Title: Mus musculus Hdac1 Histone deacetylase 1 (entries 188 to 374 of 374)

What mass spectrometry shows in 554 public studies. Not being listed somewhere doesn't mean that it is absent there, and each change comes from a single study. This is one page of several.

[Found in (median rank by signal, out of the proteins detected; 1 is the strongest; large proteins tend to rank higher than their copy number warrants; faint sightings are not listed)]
  astrocytes: rank 2000 of 6800 (2 studies, 700 to 3200)
  muscle stem cells: rank 1800 of 5900 (2 studies, 840 to 2800)
  gonadal white adipocytes: rank 2100 of 7600 (1 study)
  cancer-associated fibroblasts: rank 1800 of 5500 (1 study)
  pelvis: rank 1900 of 6100 (1 study)
  subcutaneous adipose tissue: rank 1900 of 6200 (2 studies)
  mast cells: rank 2000 of 6600 (1 study)
  epididymal white adipose tissue: rank 1700 of 4800 (3 studies, 1600 to 3900)
  MIN6 cells: rank 1800 of 5600 (2 studies, 540 to 3200)
  kidney: rank 1800 of 5500 (22 studies, middle half 1600 to 2100)
  C2C12 myoblasts: rank 1000 of 1700 (1 study)
  brown adipose tissue: rank 1900 of 5700 (4 studies, 1100 to 2200)
  C2C12 myotubes: rank 1800 of 5400 (2 studies, 880 to 2800)
  Hoxb8-derived macrophages: rank 1800 of 5100 (2 studies, 1700 to 1900)
  heart left ventricle: rank 1600 of 4000 (2 studies, 1300 to 1900)
  naive CD4+ T cells: rank 1600 of 3800 (2 studies, 500 to 2600)
  cortical neurons (Mus musculus with West Nile virus): rank 1800 of 4800 (1 study)
  LSK hematopoietic stem and progenitor cells: rank 1000 of 1500 (1 study)
  E0771 cells: rank 2000 of 6000 (1 study)
  femur: rank 2000 of 6200 (1 study)
  skeletal muscle: rank 2100 of 6500 (3 studies, 1800 to 2600)
  neocortex: rank 1900 of 5100 (1 study)
  alveolar macrophages: rank 1700 of 4000 (1 study)
  RAW264.7 cells (Mus musculus with Streptococcus suis): rank 1400 of 2800 (1 study)
  colonic mucus: rank 1000 of 1500 (1 study)
  thoracic aorta: rank 2300 of 7900 (1 study)
  embryonic cerebral cortex: rank 2100 of 6200 (2 studies, 1500 to 2700)
  NCU10K cells: rank 1600 of 3600 (1 study)
  colon (Mus musculus with Citrobacter rodentium): rank 1900 of 4700 (1 study)
  TtT/GF cells: rank 1200 of 2000 (1 study)
  prostate: rank 1500 of 3100 (2 studies, 1500 to 1600)
  heart: rank 1900 of 4600 (11 studies, middle half 1600 to 2300)
  AML12 cells: rank 1700 of 3900 (2 studies, 1600 to 1800)
  circle of Willis: rank 1800 of 4000 (1 study)
  visceral adipose tissue: rank 2200 of 6300 (2 studies, 1900 to 2600)
  Pfa1 cells: rank 1800 of 4100 (1 study)
  kidney tubules: rank 2200 of 6100 (2 studies, 2100 to 2300)
  superior mesenteric artery: rank 1400 of 2400 (1 study)
  brain endothelial cells: rank 2000 of 4900 (4 studies, 420 to 2900)
  cardiac outflow tract: rank 2300 of 6200 (1 study)
  liver: rank 2100 of 5300 (58 studies, middle half 1800 to 2600)
  hepatocytes: rank 2400 of 6600 (3 studies, 950 to 3600)
  small intestine epithelium: rank 1900 of 4200 (2 studies, 1700 to 2100)
  pancreatic islets: rank 2300 of 5900 (5 studies, 1200 to 3600)
  aortic root: rank 1500 of 2400 (1 study)
  back skin: rank 1800 of 3600 (1 study)
  reprogrammed hepatocytes: rank 1900 of 3800 (1 study)
  forepaw: rank 1800 of 3500 (1 study)
  saliva: rank 1600 of 2700 (1 study)
  kidney glomerulus: rank 3000 of 8800 (1 study)
  nucleus accumbens: rank 2300 of 5400 (1 study)
  3T3-L1 adipocytes: rank 1700 of 3000 (1 study)
  MPC3 cells: rank 1600 of 2500 (1 study)
  bEnd.3 cells: rank 2600 of 5300 (2 studies, 2300 to 2800)
  pancreas: rank 3100 of 7400 (2 studies, 2300 to 3900)
  cortical neurons: rank 2700 of 5800 (6 studies, 2200 to 4000)
  sperm: rank 2300 of 4000 (2 studies, 1300 to 3300)
  cortical cultures (Mus musculus with Human alphaherpesvirus 1): rank 2300 of 4100 (1 study)
  cortical cultures: rank 2400 of 4200 (1 study)
  hippocampus: rank 3000 of 6500 (9 studies, middle half 2600 to 4500)
  tendon: rank 2200 of 3600 (1 study)
  adipose tissue: rank 3100 of 6500 (1 study)
  cardiomyocytes: rank 2900 of 5500 (1 study)
  brain: rank 3400 of 7500 (12 studies, middle half 2200 to 4000)
  right ventricle: rank 2900 of 5100 (1 study)
  striatum: rank 3700 of 7800 (3 studies, 2900 to 4600)
  left atrium: rank 3100 of 5500 (1 study)
  corpus callosum: rank 2800 of 4500 (1 study)
  left ventricle: rank 3000 of 4900 (1 study)
  cortex: rank 2800 of 4200 (1 study)
  midbrain: rank 3200 of 5100 (1 study)
  cultured hippocampal neurons: rank 3100 of 4400 (1 study)
  right atrium: rank 3400 of 5500 (2 studies, 3100 to 3800)
  lung fibroblasts: rank 4000 of 7100 (1 study)
  prefrontal cortex: rank 3900 of 6400 (1 study)
  cerebellum: rank 4000 of 6600 (5 studies, 1400 to 4500)
  thalamus: rank 4600 of 8800 (1 study)
  cerebral cortex: rank 3800 of 5900 (2 studies, 3300 to 4400)
  hippocampal neurons: rank 4600 of 8000 (1 study)
  primary neurons: rank 5100 of 9200 (1 study)

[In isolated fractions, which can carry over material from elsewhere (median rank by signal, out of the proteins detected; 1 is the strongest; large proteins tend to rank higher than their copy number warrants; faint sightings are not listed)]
  C2C12 cells, nucleus: rank 62 of 5800 (1 study)
  embryonic stem cells, nuclear extract: rank 110 of 3200 (2 studies, 69 to 140)
  embryonic stem cells, mitotic chromosomes: rank 150 of 3100 (1 study)
  embryonic fibroblasts, chromatin gradient fraction 2: rank 130 of 1900 (1 study)
  early differentiated embryonic stem cells, chromatin: rank 190 of 4200 (1 study)
  embryonic stem cells, nucleus: rank 200 of 4200 (3 studies, 160 to 400)
  embryonic stem cells, chromatin: rank 220 of 3500 (5 studies, 160 to 470)
  epiblast stem cells, chromatin: rank 240 of 4000 (1 study)
  forebrain excitatory neurons, nucleus: rank 190 of 2100 (1 study)
  pluripotent stem cells, chromatin: rank 420 of 5600 (1 study)
  pachytene/diplotene/diakinesis spermatocytes, chromatin: rank 270 of 2000 (1 study)
  leptotene/zygotene spermatocytes, chromatin: rank 250 of 1700 (1 study)
  stem cells, chromatin: rank 440 of 4300 (1 study)
  bone marrow, membranes: rank 890 of 8500 (1 study)
  embryonic stem cells, cytosol: rank 570 of 3300 (1 study)
  mesothelial cells, membranes: rank 820 of 6000 (1 study)
  bone marrow, cytoplasm: rank 950 of 7300 (1 study)
  liver, pericentric heterochromatin: rank 520 of 2100 (1 study)
  GT1-7 cells, light organelle pellet: rank 670 of 3500 (1 study)
  embryonic fibroblasts, chromatin gradient fraction 4: rank 500 of 1900 (1 study)
  SCLC cells, extracellular vesicles: rank 580 of 2300 (1 study)
  RAW264.7 cells, phagosomes: rank 660 of 2800 (1 study)
  liver, nucleus: rank 660 of 2800 (1 study)
  brain, nucleus: rank 710 of 3100 (1 study)
  GT1-7 cells, mitochondria: rank 810 of 3400 (1 study)
  C2C12 cells, cytoplasm: rank 1200 of 6900 (1 study)
  J774 macrophages, light membranes: rank 770 of 3100 (1 study)
  brain, pericentric heterochromatin: rank 780 of 2800 (1 study)
  MH-S cells, extracellular vesicles: rank 980 of 4300 (1 study)
  pancreas, soluble fraction: rank 990 of 4000 (1 study)
  small intestinal epithelial cells, membranes: rank 1400 of 6400 (1 study)
  brain microvessels, microvascular fragments: rank 1700 of 9100 (1 study)
  brain endothelial cells, extracellular vesicles: rank 1300 of 4900 (1 study)
  lung, nuclear extract: rank 1600 of 7400 (1 study)
  kidney, nuclear extract: rank 2100 of 7200 (1 study)

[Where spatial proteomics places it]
  nucleus, including nuclear pore complex: cortical neurons
  nucleus: liver
  nuclear chromatin: E14TG2a cells
  chromatin: E14TG2a cells

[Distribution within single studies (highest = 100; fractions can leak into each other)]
  liver 100, kidney 92, brain 57
  thymus 100, spleen 33, lung 11
  blastocyst 100, morula 83, 8-cell embryo 57, 4-cell embryo 32, down to late 1-cell embryo 20
  microglia 100, cultured microglia 29, BV-2 cells 28
  bone marrow 100, spleen 81, large intestine 78, lung 65, down to skeletal muscle 25
  fractions of neural stem cells: nucleus 100, whole 24, cytosol 14
  cerebellum 100, septum 75, olfactory bulb 67, hippocampus 55, down to frontal cortex 40
  fractions of 4T1 cells: small extracellular vesicles 100, large extracellular vesicles 39, 2800 g pellet 32, blebbisomes 26, down to motile vesicles 3

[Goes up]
  8-cell embryo vs 4-cell embryo — mouse oocytes and preimplantation embryos — 1.8× (n=3)
  trametinib plus nintedanib (3 days) vs untreated — secreted proteins in concentrated culture supernatant of mouse 9091 pancreatic cancer cells — 2.9× (n=3)
  trametinib plus nintedanib (7 days) vs untreated — secreted proteins in concentrated culture supernatant of mouse 9091 pancreatic cancer cells — 3.7× (n=3)
  blastocyst vs full-grown oocyte — blastocysts from C57BL/6J female x PWK/PhJ male mice, cultured in vitro from 8-cell embryos vs full-grown oocytes of C57BL/6J female mice — 27× (n=2)
  lysolecithin lesion at 7 dpi vs no injection — corpus callosum of mice — 1.8× (n=4)
  lysolecithin lesion at 14 dpi vs no injection — corpus callosum of mice — 1.8× (n=5)
  AAV wild-type Rbm20 vs PBS, in wild-type mice — hearts of mice — 1.4× (n=4)
  unilateral ureteral obstruction vs sham operation — kidney of adult mice — 5.4× (n=5)
  32 °C vs 37 °C, both in 350 mOsm/l medium — quiescent primary lung fibroblasts from mice, grown to confluence in culture — 1.5× (n=2)
  valinomycin with oleic acid vs valinomycin alone — mouse NIH-3T3 fibroblasts — 2.3× (n=3)
  high-fat diet, L-NAME and chronic hypoxia vs standard chow diet — right ventricle of adult mice — 1.7× (n=4)

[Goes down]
  high-fat diet vs regular chow diet, 6 months — aorta of Ldlr-deficient mice — 3.4× (n=4)
  Compound 27 Elovl1 inhibitor (7 days) vs vehicle — membrane fraction of bone marrow cells from INR leukemic mice co-cultured with bone marrow endothelial cells — 1.6× (n=3)
  4 weeks vs 1 week of age — brain of C57BL/6J mice — 1.7× (n=9)
  4 weeks vs 1 week of age — kidney of C57BL/6J mice — 1.9× (n=10)
  Slc33a1 knockout with empty vector vs Slc33a1 cDNA add-back — Slc33a1 knockout KPK mouse lung cancer cells — 1.4× (n=3)
  IgE and IL-4 vs untreated — cultured primary mouse mast cells — 1.9× (n=4)
  RNF185 shRNA knockdown vs empty pLKO vector control — mouse prostate cancer MPC3 cells — quantified only in pLKO control (n=3)
  E15.5 vs E14 — neocortex lysate of CD-1 mice — 2.2× (n=3)
  P0 vs E17 — neocortex lysate of CD-1 mice — 2.2× (n=3)
  cycloheximide vs control — mouse NIH/3T3 fibroblasts — 2× (n=4)
  HDAC1 knockout vs wild type, under classical Th2 polarisation — in vitro polarised CD4+ T cells from spleen and lymph nodes of mice — 5.1× (n=4)
  HDAC1 knockout vs wild type, under pathogenic Th2 polarisation — in vitro polarised CD4+ T cells from spleen and lymph nodes of mice — 4.2× (n=3)

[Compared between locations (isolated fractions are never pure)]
  MoVes vs small EVs — extracellular vesicles from mouse 4T1 breast cancer cells — 26× lower (n=3)
  MoVes vs large EVs — extracellular vesicles from mouse 4T1 breast cancer cells — 14× lower (n=3)
  isolated brain endothelial cells vs full brain tissue — Mus musculus — 11× higher (n=4)
  cerebellum vs frontal cortex — Mus musculus — 2.4× higher (n=8)
  secretory progenitors and deep crypt secretory cells vs stem cells — Mus musculus — 1.6× lower (n=3)
  GFP-positive interneurons vs GFP-negative cells, both from sham mice — Mus musculus — 1.6× lower (n=6)
  GFP-positive interneurons vs GFP-negative cells, both sham — Mus musculus — 1.7× lower (n=6)
  nuclear extract vs cytosolic fraction — fractions of E14 mouse embryonic stem cells — 3.3× higher (n=2)
  villi vs crypts, both pair-fed — Mus musculus — 1.6× lower (n=7)
  kidney vs brain — Mus musculus — 1.6× higher (n=2)
  kidney vs brain — Mus musculus — 1.5× higher (n=2)
  liver vs brain — Mus musculus — 1.8× higher (n=2)
  liver vs brain — Mus musculus — 1.4× higher (n=2)
  nucleus vs whole cell input — mouse neural stem cells — 4.3× higher (n=4)
  nucleus vs cytosol — mouse neural stem cells — 7.1× higher (n=4)
  outer nuclear layer vs photoreceptor segments, in control mice — Mus musculus — 4.4× higher (n=6)
  TIS vs parental cell lysate — Mus musculus T-cell blasts — 25× lower (n=3)
  exosomes vs parental cell lysate — Mus musculus T-cell blasts — 130× lower (n=3)
  TIS vs parental cell lysate — Mus musculus T-cell blasts — 190× lower (n=3)
  exosomes vs parental cell lysate — Mus musculus T-cell blasts — 1.9× lower (n=3)
  thymus vs spleen — Mus musculus — 2.6× higher (n=3)

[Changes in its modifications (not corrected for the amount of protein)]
  S393 phosphorylation (O09106): Ybx1 shRNA knockdown vs non-targeting shRNA — mouse Ba/F3 pro-B cells expressing JAK2 V617F — 1.7× higher (n=4)
  S406 phosphorylation (O09106): HBSS starvation (1 h) vs fed DMEM, in ULK1-re-expressing cells — ULK1/ULK2 double knockout mouse embryonic fibroblasts — 1.8× lower (n=5)
  S406 phosphorylation (O09106): 72 h of epiblast-like cell induction vs untreated — mouse embryonic stem cells (E14TG2a) differentiated towards epiblast-like cells — 2.9× higher (n=4)
  S409 phosphorylation (O09106): HBSS starvation (1 h) vs fed DMEM, in ULK1-re-expressing cells — ULK1/ULK2 double knockout mouse embryonic fibroblasts — 1.5× lower (n=5)
  S410 phosphorylation (O09106): JAK2 V617F vs wild-type JAK2, both untreated — mouse Ba/F3 pro-B cells expressing JAK2 — 1.7× higher (n=4)
  S421 phosphorylation (O09106): JAK2 V617F vs wild-type JAK2, both untreated — mouse Ba/F3 pro-B cells expressing JAK2 — 3.2× higher (n=4)
  S421 phosphorylation (O09106): ruxolitinib and EPO vs EPO alone, wild-type JAK2 — mouse Ba/F3 pro-B cells expressing JAK2 — 5.2× lower (n=4)
  S421 phosphorylation (O09106): 72 h of epiblast-like cell induction vs untreated — mouse embryonic stem cells (E14TG2a) differentiated towards epiblast-like cells — 2.9× higher (n=4)
  S421 and/or S423 phosphorylation (O09106): 32 °C vs 37 °C, both in 350 mOsm/l medium — quiescent primary lung fibroblasts from mice, grown to confluence in culture — 1.5× higher (n=2)
  S423 phosphorylation (O09106): JAK2 V617F vs wild-type JAK2, both untreated — mouse Ba/F3 pro-B cells expressing JAK2 — 7.2× higher (n=4)
  S423 phosphorylation (O09106): EPO vs untreated, wild-type JAK2 — mouse Ba/F3 pro-B cells expressing JAK2 — 6.6× higher (n=4)
  S423 phosphorylation (O09106): ruxolitinib and EPO vs EPO alone, wild-type JAK2 — mouse Ba/F3 pro-B cells expressing JAK2 — 2.1× lower (n=4)
  S423 phosphorylation (O09106): Ybx1 shRNA knockdown vs non-targeting shRNA — mouse Ba/F3 pro-B cells expressing JAK2 V617F — 2.2× higher (n=4)
  S423 phosphorylation (O09106): 72 h of epiblast-like cell induction vs untreated — mouse embryonic stem cells (E14TG2a) differentiated towards epiblast-like cells — 5× higher (n=4)
  S423 phosphorylation (O09106): etoposide (0.5 µM, 4 h) vs untreated — mouse embryonic stem cells grown in SILAC medium — 1.6× higher (n=2)
  Y221 phosphotyrosine (O09106): Fgfr2 lacking exon 18 vs full-length Fgfr2 — mouse NMuMG mammary epithelial cells stably expressing the indicated construct — 1.6× higher (n=3)